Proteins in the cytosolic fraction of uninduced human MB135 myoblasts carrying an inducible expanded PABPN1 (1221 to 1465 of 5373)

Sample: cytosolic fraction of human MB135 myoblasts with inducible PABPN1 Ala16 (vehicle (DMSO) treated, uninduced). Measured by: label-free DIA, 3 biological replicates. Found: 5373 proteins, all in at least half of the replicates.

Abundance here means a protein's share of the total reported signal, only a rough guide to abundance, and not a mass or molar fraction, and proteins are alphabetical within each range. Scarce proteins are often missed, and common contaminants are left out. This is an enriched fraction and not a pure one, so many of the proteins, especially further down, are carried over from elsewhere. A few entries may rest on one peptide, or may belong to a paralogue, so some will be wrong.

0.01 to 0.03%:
ACOT9 (Acyl-coenzyme A thioesterase 9, mitochondrial) [Q9Y305]: annotated in: mitochondrion; ACTR1A (Alpha-centractin) [P61163]: annotated in: cytoplasm and cytoskeleton; AGK (Acylglycerol kinase, mitochondrial) [Q53H12]: annotated in: mitochondrion; AIMP1 (Aminoacyl tRNA synthase complex-interacting multifunctional protein 1) [Q12904]: annotated in: nucleus and cytoplasm; ALDH3A2 (Aldehyde dehydrogenase family 3 member A2) [P51648]: annotated in: microsome membrane and endoplasmic reticulum; AP1B1 (AP-1 complex subunit beta-1) [Q10567]: annotated in: Golgi and cytoplasmic vesicle; AP1M1 (AP-1 complex subunit mu-1) [Q9BXS5]: annotated in: Golgi and cytoplasmic vesicle; ARHGEF1 (Rho guanine nucleotide exchange factor 1) [Q92888]: annotated in: cytoplasm and membrane; ARHGEF7/ARHGEF6 (Rho guanine nucleotide exchange factor 7) [Q14155]: annotated in: cell junction and focal adhesion; ATAD3B/ATAD3A (ATPase family AAA domain-containing protein 3B) [Q5T9A4]: annotated in: mitochondrion; ATL3 (Atlastin-3) [Q6DD88]: annotated in: endoplasmic reticulum; ATP1B1 (Sodium/potassium-transporting ATPase subunit beta-1) [P05026]: annotated in: cell membrane and apical cell membrane; ATP6V1E1 (V-type proton ATPase subunit E 1) [P36543]: annotated in: apical cell membrane and cytoplasmic vesicle; BLMH (Bleomycin hydrolase) [Q13867]: annotated in: cytoplasm and cytoplasmic granule.
C4A/C4B (Complement C4-A) [P0C0L4]: annotated in: secreted and synapse; CAD (Multifunctional protein CAD) [P27708]: annotated in: cytoplasm and nucleus; CAMK2B/CAMK2G/CAMK2D (Calcium/calmodulin-dependent protein kinase type II subunit beta) [Q13554]: annotated in: cytoplasm and cytoskeleton; CAMK2D (Calcium/calmodulin-dependent protein kinase type II subunit delta) [Q13557]: annotated in: cell membrane and sarcolemma; CBFB (Core-binding factor subunit beta) [Q13951]: annotated in: nucleus; CCDC22 (Coiled-coil domain-containing protein 22) [O60826]: annotated in: endosome and cytoplasm; CIRBP (Cold-inducible RNA-binding protein) [Q14011]: annotated in: nucleus and nucleoplasm; CMPK1 (UMP-CMP kinase) [P30085]: annotated in: nucleus and cytoplasm; CNIH4 (Protein cornichon homolog 4) [Q9P003]: annotated in: membrane and endoplasmic reticulum; CNTNAP4 (Contactin-associated protein-like 4) [Q9C0A0]: annotated in: presynaptic cell membrane; COL1A2 (Collagen alpha-2(I) chain) [P08123]: annotated in: secreted and extracellular space; COPS3 (COP9 signalosome complex subunit 3) [Q9UNS2]: annotated in: cytoplasm and nucleus; COPS4 (COP9 signalosome complex subunit 4) [Q9BT78]: annotated in: cytoplasm and nucleus; COPS5 (COP9 signalosome complex subunit 5) [Q92905]: annotated in: cytoplasm and cytosol.
CORO1B (Coronin-1B) [Q9BR76]: annotated in: cytoplasm and cytoskeleton; COX5A (Cytochrome c oxidase subunit 5A, mitochondrial) [P20674]: annotated in: mitochondrion; CPOX (Oxygen-dependent coproporphyrinogen-III oxidase, mitochondrial) [P36551]: annotated in: mitochondrion; CSDE1 (Cold shock domain-containing protein E1) [O75534]: annotated in: cytoplasm and stress granule; DDRGK1 (DDRGK domain-containing protein 1) [Q96HY6]: annotated in: endoplasmic reticulum; DDX19A (ATP-dependent RNA helicase DDX19A) [Q9NUU7]: annotated in: cytoplasm and nucleus; DLAT (Dihydrolipoyllysine-residue acetyltransferase component of pyruvate dehydrogenase complex, mitochondrial) [P10515]: annotated in: mitochondrion; DNAJC9 (DnaJ homolog subfamily C member 9) [Q8WXX5]: annotated in: nucleus and cytoplasm; DPP9 (Dipeptidyl peptidase 9) [Q86TI2]: annotated in: cytoplasm and cytosol; DR1 (Protein Dr1) [Q01658]: annotated in: nucleus; DTYMK (Thymidylate kinase) [P23919]; EIF2B1 (Translation initiation factor eIF2B subunit alpha) [Q14232]: annotated in: cytoplasm and cytosol; EIF3H (Eukaryotic translation initiation factor 3 subunit H) [O15372]: annotated in: cytoplasm; EIF5 (Eukaryotic translation initiation factor 5) [P55010]: annotated in: cytoplasm.
ENO3 (Beta-enolase) [P13929]: annotated in: cytoplasm; ENOPH1 (Enolase-phosphatase E1) [Q9UHY7]: annotated in: cytoplasm and nucleus; EPS15 (Epidermal growth factor receptor substrate 15) [P42566]: annotated in: cytoplasm and cell membrane; EXOC1 (Exocyst complex component 1) [Q9NV70]: annotated in: midbody and midbody ring; EXOC2 (Exocyst complex component 2) [Q96KP1]: annotated in: midbody and midbody ring; FAM120A (Constitutive coactivator of PPAR-gamma-like protein 1) [Q9NZB2]: annotated in: cytoplasm and cell membrane; FAP (Prolyl endopeptidase FAP) [Q12884]: annotated in: cell surface and cell membrane; FECH (Ferrochelatase, mitochondrial) [P22830]: annotated in: mitochondrion; FKBP4 (Peptidyl-prolyl cis-trans isomerase FKBP4) [Q02790]: annotated in: cytoplasm and cytosol; FKBP8 (Peptidyl-prolyl cis-trans isomerase FKBP8) [Q14318]: annotated in: mitochondrion; FTL (Ferritin light chain) [P02792]: annotated in: cytoplasmic vesicle and autophagosome; FTO (Alpha-ketoglutarate-dependent dioxygenase FTO) [Q9C0B1]: annotated in: nucleus and cytoplasm; GLG1 (Golgi apparatus protein 1) [Q92896]: annotated in: Golgi and cytoplasm; GLIPR2 (Golgi-associated plant pathogenesis-related protein 1) [Q9H4G4]: annotated in: Golgi.
GLOD4 (Glyoxalase domain-containing protein 4) [Q9HC38]: annotated in: mitochondrion; GMFB (Glia maturation factor beta) [P60983]; GMPPB (Mannose-1-phosphate guanylyltransferase catalytic subunit beta) [Q9Y5P6]: annotated in: cytoplasm; GNB2 (Guanine nucleotide-binding protein G(I)/G(S)/G(T) subunit beta-2) [P62879]: annotated in: cytoplasm and perinuclear region; GPX1 (Glutathione peroxidase 1) [P07203]: annotated in: cytoplasm and mitochondrion; GRB2 (Growth factor receptor-bound protein 2) [P62993]: annotated in: nucleus and cytoplasm; HBS1L (HBS1-like protein) [Q9Y450]: annotated in: cytoplasm; HDAC1/HDAC2 (Histone deacetylase 1) [Q13547]: annotated in: nucleus; HEBP1 (Heme-binding protein 1) [Q9NRV9]: annotated in: cytoplasm; HGS (Hepatocyte growth factor-regulated tyrosine kinase substrate) [O14964]: annotated in: cytoplasm and early endosome membrane; HPCAL1 (Hippocalcin-like protein 1) [P37235]: annotated in: membrane; HSPA14 (Heat shock 70 kDa protein 14) [Q0VDF9]: annotated in: cytoplasm and cytosol; HSPA4L/HSPA4/HSPH1 (Heat shock 70 kDa protein 4L) [O95757]: annotated in: cytoplasm and nucleus; ILVBL (2-hydroxyacyl-CoA lyase 2) [A1L0T0]: annotated in: endoplasmic reticulum.
IMMT (MICOS complex subunit MIC60) [Q16891]: annotated in: mitochondrion; INF2 (Inverted formin-2) [Q27J81]: annotated in: cytoplasm and perinuclear region; IRF2BPL (Probable E3 ubiquitin-protein ligase IRF2BPL) [Q9H1B7]: annotated in: nucleus; ITPA (Inosine triphosphate pyrophosphatase) [Q9BY32]: annotated in: cytoplasm; KPNA2 (Importin subunit alpha-1) [P52292]: annotated in: cytoplasm and nucleus; KPNA3/KPNA4 (Importin subunit alpha-4) [O00505]: annotated in: cytoplasm and nucleus; KPNA6/KPNA1 (Importin subunit alpha-7) [O60684]; KRT8/VIM/DES/… (Keratin, type II cytoskeletal 8) [P05787]: annotated in: cytoplasm and nucleus; LAMTOR3 (Ragulator complex protein LAMTOR3) [Q9UHA4]: annotated in: late endosome membrane; LETM1 (Mitochondrial proton/calcium exchanger protein) [O95202]: annotated in: mitochondrion; LGALS2 (Galectin-2) [P05162]; LRRC47 (Leucine-rich repeat-containing protein 47) [Q8N1G4]; LSM8 (U6 snRNA-associated Sm-like protein LSm8) [O95777]: annotated in: nucleus; LUC7L/LUC7L2 (Putative RNA-binding protein Luc7-like 1) [Q9NQ29].
LUC7L2 (Putative RNA-binding protein Luc7-like 2) [Q9Y383]: annotated in: nucleus and nucleoplasm; MACROD1 (ADP-ribose glycohydrolase MACROD1) [Q9BQ69]: annotated in: nucleus; MAD2L1 (Mitotic spindle assembly checkpoint protein MAD2A) [Q13257]: annotated in: nucleus and chromosome; MAGT1 (Dolichyl-diphosphooligosaccharide--protein glycosyltransferase subunit MAGT1) [Q9H0U3]: annotated in: cell membrane and endoplasmic reticulum; MAP1B (Microtubule-associated protein 1B) [P46821]: annotated in: cytoplasm and cytoskeleton; MAVS (Mitochondrial antiviral-signaling protein) [Q7Z434]: annotated in: mitochondrion and peroxisome; MCM3 (DNA replication licensing factor MCM3) [P25205]: annotated in: nucleus and chromosome; MCM4 (DNA replication licensing factor MCM4) [P33991]: annotated in: nucleus and chromosome; MCM6 (DNA replication licensing factor MCM6) [Q14566]: annotated in: nucleus and chromosome; MESD (LRP chaperone MESD) [Q14696]: annotated in: endoplasmic reticulum; MME (Neprilysin) [P08473]: annotated in: cell membrane; MSI2 (RNA-binding protein Musashi homolog 2) [Q96DH6]: annotated in: cytoplasm; MTCH2 (Mitochondrial carrier homolog 2) [Q9Y6C9]: annotated in: mitochondrion; MTPN (Myotrophin) [P58546]: annotated in: cytoplasm and nucleus.
NAA10 (N-alpha-acetyltransferase 10) [P41227]: annotated in: cytoplasm and nucleus; NAA15 (N-alpha-acetyltransferase 15, NatA auxiliary subunit) [Q9BXJ9]: annotated in: cytoplasm and nucleus; NAE1 (NEDD8-activating enzyme E1 regulatory subunit) [Q13564]: annotated in: cell membrane; NDUFA11 (NADH dehydrogenase [ubiquinone] 1 alpha subcomplex subunit 11) [Q86Y39]: annotated in: mitochondrion; NDUFA9 (NADH dehydrogenase [ubiquinone] 1 alpha subcomplex subunit 9, mitochondrial) [Q16795]: annotated in: mitochondrion; NDUFB10 (NADH dehydrogenase [ubiquinone] 1 beta subcomplex subunit 10) [O96000]: annotated in: mitochondrion; NDUFS1 (NADH-ubiquinone oxidoreductase 75 kDa subunit, mitochondrial) [P28331]: annotated in: mitochondrion; NEXN (Nexilin) [Q0ZGT2]: annotated in: cytoplasm and cytoskeleton; NMT1 (Glycylpeptide N-tetradecanoyltransferase 1) [P30419]: annotated in: cytoplasm and cytosol; NUDT21 (Cleavage and polyadenylation specificity factor subunit 5) [O43809]: annotated in: nucleus and cytoplasm; OAT (Ornithine aminotransferase, mitochondrial) [P04181]: annotated in: mitochondrion; OR1M1 (Olfactory receptor 1M1) [Q8NGA1]: annotated in: cell membrane; PALMD (Palmdelphin) [Q9NP74]: annotated in: cytoplasm and cell projection; PARP1 (Poly [ADP-ribose] polymerase 1) [P09874]: annotated in: chromosome and nucleus.
PARP4 (Protein mono-ADP-ribosyltransferase PARP4) [Q9UKK3]: annotated in: cytoplasm and nucleus; PCCB (Propionyl-CoA carboxylase beta chain, mitochondrial) [P05166]: annotated in: mitochondrion; PCNP (PEST proteolytic signal-containing nuclear protein) [Q8WW12]: annotated in: nucleus; PDXK (Pyridoxal kinase) [O00764]: annotated in: cytoplasm and cytosol; PEF1 (Peflin) [Q9UBV8]: annotated in: cytoplasm and endoplasmic reticulum; PFKM (ATP-dependent 6-phosphofructokinase, muscle type) [P08237]: annotated in: cytoplasm; PMM2 (Phosphomannomutase 2) [O15305]: annotated in: cytoplasm; PPM1G (Protein phosphatase 1G) [O15355]: annotated in: cytoplasm and membrane; PPP1CA (Serine/threonine-protein phosphatase PP1-alpha catalytic subunit) [P62136]: annotated in: cytoplasm and nucleus; PPP1R7 (Protein phosphatase 1 regulatory subunit 7) [Q15435]: annotated in: nucleus; PPP2R5D (Serine/threonine-protein phosphatase 2A 56 kDa regulatory subunit delta isoform) [Q14738]: annotated in: cytoplasm and nucleus; PPP3CA (Protein phosphatase 3 catalytic subunit alpha) [Q08209]: annotated in: cytoplasm and cell membrane; PSMD5 (26S proteasome non-ATPase regulatory subunit 5) [Q16401]; PSMD6 (26S proteasome non-ATPase regulatory subunit 6) [Q15008].
PTPN1 (Tyrosine-protein phosphatase non-receptor type 1) [P18031]: annotated in: endoplasmic reticulum; PTPN9 (Tyrosine-protein phosphatase non-receptor type 9) [P43378]: annotated in: cytoplasm; RAB6A (Ras-related protein Rab-6A) [P20340]: annotated in: Golgi and cytoplasmic vesicle; RALA/RALB (Ras-related protein Ral-A) [P11233]: annotated in: cell membrane and cleavage furrow; RASA1 (Ras GTPase-activating protein 1) [P20936]: annotated in: cytoplasm; RBM8A (RNA-binding protein 8A) [Q9Y5S9]: annotated in: nucleus and cytoplasm; RCC2 (Protein RCC2) [Q9P258]: annotated in: nucleus and nucleolus; RDH11 (Retinol dehydrogenase 11) [Q8TC12]: annotated in: endoplasmic reticulum; RFTN1 (Raftlin) [Q14699]: annotated in: cell membrane and cytoplasm; RHOA (Transforming protein RhoA) [P61586]: annotated in: cell membrane and cytoplasm; ROCK2 (Rho-associated protein kinase 2) [O75116]: annotated in: cytoplasm and cell membrane; RPA2 (Replication protein A 32 kDa subunit) [P15927]: annotated in: nucleus and pml body; RPL34 (Large ribosomal subunit protein eL34) [P49207]: annotated in: cytoplasm and cytosol; RPS20 (Small ribosomal subunit protein uS10) [P60866]: annotated in: cytoplasm.
SAR1B (Small COPII coat GTPase SAR1B) [Q9Y6B6]: annotated in: endoplasmic reticulum and Golgi; SCAMP1 (Secretory carrier-associated membrane protein 1) [O15126]: annotated in: Golgi and recycling endosome membrane; SEC13 (Protein SEC13 homolog) [P55735]: annotated in: cytoplasmic vesicle and copii-coated vesicle membrane; SEC23IP (SEC23-interacting protein) [Q9Y6Y8]: annotated in: cytoplasmic vesicle and copii-coated vesicle membrane; SLC35B2 (Adenosine 3'-phospho 5'-phosphosulfate transporter 1) [Q8TB61]: annotated in: Golgi; SMAD3/SMAD2 (Mothers against decapentaplegic homolog 3) [P84022]: annotated in: cytoplasm and nucleus; SMPD1 (Sphingomyelin phosphodiesterase) [P17405]: annotated in: lysosome and lipid droplet; SNRNP200 (U5 small nuclear ribonucleoprotein 200 kDa helicase) [O75643]: annotated in: nucleus; SNTB1 (Beta-1-syntrophin) [Q13884]: annotated in: cell membrane and sarcolemma; SNX5 (Sorting nexin-5) [Q9Y5X3]: annotated in: endosome and early endosome; SORT1 (Sortilin) [Q99523]: annotated in: Golgi and endosome membrane; SPART (Spartin) [Q8N0X7]: annotated in: cytoplasm and midbody; SPATS2L (SPATS2-like protein) [Q9NUQ6]: annotated in: cytoplasm and nucleus; SRP68 (Signal recognition particle subunit SRP68) [Q9UHB9]: annotated in: cytoplasm and nucleus.
SRSF6 (Serine/arginine-rich splicing factor 6) [Q13247]: annotated in: nucleus; SSRP1 (FACT complex subunit SSRP1) [Q08945]: annotated in: nucleus and nucleolus; STBD1 (Starch-binding domain-containing protein 1) [O95210]: annotated in: preautophagosomal structure membrane and endoplasmic reticulum; STRBP (Spermatid perinuclear RNA-binding protein) [Q96SI9]: annotated in: cytoplasm; STT3B (Dolichyl-diphosphooligosaccharide--protein glycosyltransferase subunit STT3B) [Q8TCJ2]: annotated in: endoplasmic reticulum; SUCLG2 (Succinate--CoA ligase [GDP-forming] subunit beta, mitochondrial) [Q96I99]: annotated in: mitochondrion; SUGT1 (Protein SGT1 homolog) [Q9Y2Z0]: annotated in: cytoplasm and nucleus; SYNE1 (Nesprin-1) [Q8NF91]: annotated in: nucleus and cytoplasm; TARDBP (TAR DNA-binding protein 43) [Q13148]: annotated in: nucleus and cytoplasm; TAX1BP3 (Tax1-binding protein 3) [O14907]: annotated in: cytoplasm and nucleus; TBC1D8B (TBC1 domain family member 8B) [Q0IIM8]: annotated in: cytoplasm and cytosol; TBL2 (Transducin beta-like protein 2) [Q9Y4P3]; THOC6 (THO complex subunit 6) [Q86W42]: annotated in: nucleus; TIA1/TIAL1 (Cytotoxic granule associated RNA binding protein TIA1) [P31483]: annotated in: nucleus and cytoplasm.
TM9SF3 (Transmembrane 9 superfamily member 3) [Q9HD45]: annotated in: membrane; TM9SF4 (Transmembrane 9 superfamily member 4) [Q92544]: annotated in: membrane and Golgi; TMED5 (Transmembrane emp24 domain-containing protein 5) [Q9Y3A6]: annotated in: endoplasmic reticulum and Golgi; TMEM167A (Protein kish-A) [Q8TBQ9]: annotated in: Golgi; TPP2 (Tripeptidyl-peptidase 2) [P29144]: annotated in: cytoplasm and nucleus; TRIM25 (E3 ubiquitin/ISG15 ligase TRIM25) [Q14258]: annotated in: cytoplasm and stress granule; TSG101 (Tumor susceptibility gene 101 protein) [Q99816]: annotated in: cytoplasm and early endosome membrane; TTLL12 (Tubulin--tyrosine ligase-like protein 12) [Q14166]: annotated in: cytoplasm and midbody; U2AF1 (Splicing factor U2AF 35 kDa subunit) [Q01081]: annotated in: nucleus; UBA3 (NEDD8-activating enzyme E1 catalytic subunit) [Q8TBC4]; UBE2E3/UBE2E2 (Ubiquitin-conjugating enzyme E2 E3) [Q969T4]: annotated in: nucleus and cytoplasm; UFL1 (E3 UFM1-protein ligase 1) [O94874]: annotated in: endoplasmic reticulum and cytoplasm; UGGT2/UGGT1 (UDP-glucose:glycoprotein glucosyltransferase 2) [Q9NYU1]: annotated in: endoplasmic reticulum; UROD (Uroporphyrinogen decarboxylase) [P06132]: annotated in: cytoplasm and cytosol.
USP7 (Ubiquitin carboxyl-terminal hydrolase 7) [Q93009]: annotated in: nucleus and cytoplasm; VAPB (Vesicle-associated membrane protein-associated protein B/C) [O95292]: annotated in: endoplasmic reticulum; VKORC1L1 (Vitamin K epoxide reductase complex subunit 1-like protein 1) [Q8N0U8]: annotated in: endoplasmic reticulum; WARS1 (Tryptophan--tRNA ligase, cytoplasmic) [P23381]: annotated in: cytoplasm; XPNPEP1 (Xaa-Pro aminopeptidase 1) [Q9NQW7]: annotated in: cytoplasm and cytosol; YAP1 (Transcriptional coactivator YAP1) [P46937]: annotated in: cytoplasm and nucleus; ZMPSTE24 (CAAX prenyl protease 1 homolog) [O75844]: annotated in: endoplasmic reticulum and nucleus; ZMYND8 (MYND-type zinc finger-containing chromatin reader ZMYND8) [Q9ULU4]: annotated in: nucleus and chromosome.

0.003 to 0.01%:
ACAD9 (Complex I assembly factor ACAD9, mitochondrial) [Q9H845]: annotated in: mitochondrion; ALDH6A1 (Methylmalonate-semialdehyde/malonate-semialdehyde dehydrogenase [acylating], mitochondrial) [Q02252]: annotated in: mitochondrion; ALPL (Alkaline phosphatase, tissue-nonspecific isozyme) [P05186]: annotated in: cell membrane and extracellular vesicle membrane; AP3B1 (AP-3 complex subunit beta-1) [O00203]: annotated in: cytoplasmic vesicle and clathrin-coated vesicle membrane; AP3D1 (AP-3 complex subunit delta-1) [O14617]: annotated in: cytoplasm and Golgi; ARL8B (ADP-ribosylation factor-like protein 8B) [Q9NVJ2]: annotated in: late endosome membrane and lysosome; CCDC47 (PAT complex subunit CCDC47) [Q96A33]: annotated in: endoplasmic reticulum and rough endoplasmic reticulum membrane; CDH2 (Cadherin-2) [P19022]: annotated in: cell membrane and sarcolemma; COPS7A (COP9 signalosome complex subunit 7a) [Q9UBW8]: annotated in: cytoplasm and nucleus; COTL1 (Coactosin-like protein) [Q14019]: annotated in: cytoplasm and cytoskeleton; CRK (Adapter molecule crk) [P46108]: annotated in: cytoplasm and cell membrane; DENND10P1/DENND10 (Putative DENN domain-containing protein 10 B) [Q6NSW5]: annotated in: late endosome; DHRS7 (Dehydrogenase/reductase SDR family member 7) [Q9Y394]: annotated in: endoplasmic reticulum; DNAJC8 (DnaJ homolog subfamily C member 8) [O75937]: annotated in: nucleus; DRG1 (Developmentally-regulated GTP-binding protein 1) [Q9Y295]: annotated in: nucleus and cytoplasm; EMC6 (ER membrane protein complex subunit 6) [Q9BV81]: annotated in: endoplasmic reticulum; EPHX1 (Epoxide hydrolase 1) [P07099]: annotated in: microsome membrane and endoplasmic reticulum; FAF2 (FAS-associated factor 2) [Q96CS3]: annotated in: cytoplasm and lipid droplet; FHL1 (Four and a half LIM domains protein 1) [Q13642]: annotated in: cytoplasm and nucleus; FMNL1 (Formin-like protein 1) [O95466]: annotated in: cytoplasm and cell membrane; FUBP3 (Far upstream element-binding protein 3) [Q96I24]: annotated in: nucleus; GNPDA1/GNPDA2 (Glucosamine-6-phosphate deaminase 1) [P46926]: annotated in: cytoplasm; GORASP2 (Golgi reassembly-stacking protein 2) [Q9H8Y8]: annotated in: Golgi and endoplasmic reticulum.
IDE (Insulin-degrading enzyme) [P14735]: annotated in: cytoplasm and cytosol; LARP1 (La-related protein 1) [Q6PKG0]: annotated in: cytoplasm and cytoplasmic granule; LMF2 (Lipase maturation factor 2) [Q9BU23]: annotated in: endoplasmic reticulum; MAOA (Amine oxidase [flavin-containing] A) [P21397]: annotated in: mitochondrion; MSH6 (DNA mismatch repair protein Msh6) [P52701]: annotated in: nucleus and chromosome; NAXE (NAD(P)H-hydrate epimerase) [Q8NCW5]: annotated in: mitochondrion and secreted; NCSTN (Nicastrin) [Q92542]: annotated in: membrane and cytoplasmic vesicle membrane; NDUFS2 (NADH dehydrogenase [ubiquinone] iron-sulfur protein 2, mitochondrial) [O75306]: annotated in: mitochondrion; NME2 (Nucleoside diphosphate kinase B) [P22392]: annotated in: cytoplasm and cell projection; NUMB (Protein numb homolog) [P49757]: annotated in: cell membrane and endosome membrane; PACSIN2 (Protein kinase C and casein kinase substrate in neurons protein 2) [Q9UNF0]: annotated in: cytoplasm and cytoskeleton; PAIP1 (Polyadenylate-binding protein-interacting protein 1) [Q9H074]: annotated in: cytoplasm; PFDN4 (Prefoldin subunit 4) [Q9NQP4]: annotated in: nucleus and cytoplasm; PGM2L1 (Glucose 1,6-bisphosphate synthase) [Q6PCE3]: annotated in: cytoplasm and cytosol; PLXNB2 (Plexin-B2) [O15031]: annotated in: cell membrane; PPP1R12A (Protein phosphatase 1 regulatory subunit 12A) [O14974]: annotated in: cytoplasm and cytoskeleton; PPP1R12C (Protein phosphatase 1 regulatory subunit 12C) [Q9BZL4]: annotated in: cytoplasm and cytoskeleton; PSME3 (Proteasome activator complex subunit 3) [P61289]: annotated in: nucleus and cytoplasm; PTPA (Serine/threonine-protein phosphatase 2A activator) [Q15257]: annotated in: cytoplasm and nucleus; PTPN11 (Tyrosine-protein phosphatase non-receptor type 11) [Q06124]: annotated in: cytoplasm and nucleus; RELA (Transcription factor p65) [Q04206]: annotated in: nucleus and cytoplasm; RTRAF (RNA transcription, translation and transport factor protein) [Q9Y224]: annotated in: nucleus and cytoplasm; SAE1 (SUMO-activating enzyme subunit 1) [Q9UBE0]: annotated in: nucleus.
SLC16A1 (Monocarboxylate transporter 1) [P53985]: annotated in: cell membrane and basolateral cell membrane; SLC29A1 (Equilibrative nucleoside transporter 1) [Q99808]: annotated in: basolateral cell membrane and apical cell membrane; SLIRP (SRA stem-loop-interacting RNA-binding protein, mitochondrial) [Q9GZT3]: annotated in: mitochondrion and nucleus; TCEAL4 (Transcription elongation factor A protein-like 4) [Q96EI5]: annotated in: nucleus; TIPRL (TIP41-like protein) [O75663]: annotated in: cytoplasm; TNFAIP8L3 (Tumor necrosis factor alpha-induced protein 8-like protein 3) [Q5GJ75]: annotated in: cytoplasm and cell membrane; UBA6 (Ubiquitin-like modifier-activating enzyme 6) [A0AVT1]; YIPF5 (Protein YIPF5) [Q969M3]: annotated in: endoplasmic reticulum and Golgi; ZC3H15 (Zinc finger CCCH domain-containing protein 15) [Q8WU90]: annotated in: cytoplasm and nucleus.